Liver small molecules in male C57BL/6N mice fed a high-oleic Plenish soybean oil versus a coconut oil high-fat diet

Male C57BL/6N mice were fed from weaning for 24 weeks on high-fat diets with 40% of calories from fat. In one diet roughly half of that fat came from Plenish, a genetically modified soybean oil low in linoleic acid and high in oleic acid, with coconut oil making up the rest. The other diet used coconut oil alone, which is rich in saturated medium-chain fatty acids such as lauric acid. Liver extracts were compared by gas chromatography–mass spectrometry.

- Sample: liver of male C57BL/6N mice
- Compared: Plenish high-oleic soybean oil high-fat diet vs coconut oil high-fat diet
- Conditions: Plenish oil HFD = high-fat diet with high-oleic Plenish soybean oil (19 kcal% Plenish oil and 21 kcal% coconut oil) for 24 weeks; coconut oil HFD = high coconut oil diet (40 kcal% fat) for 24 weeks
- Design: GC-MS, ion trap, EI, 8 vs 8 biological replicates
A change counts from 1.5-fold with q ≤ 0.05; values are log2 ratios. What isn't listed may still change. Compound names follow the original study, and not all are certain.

Of 127 compounds compared, 1 was higher and 2 lower in “Plenish oil HFD” than in “coconut oil HFD”.

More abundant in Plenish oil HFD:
metabolite	log2_ratio	same_direction_in	q
Oleic acid	+1.3	8/8	0.01

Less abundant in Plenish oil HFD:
name	log2_ratio	same_direction_in	q
Lauric acid	-1.2	8/8	0.02
Linoleic acid	-1.0	8/8	0.02

Oleic acid is higher and lauric acid lower, matching the swap of half the coconut oil for a high-oleic oil. Linoleic acid is also lower in livers of the Plenish-fed mice.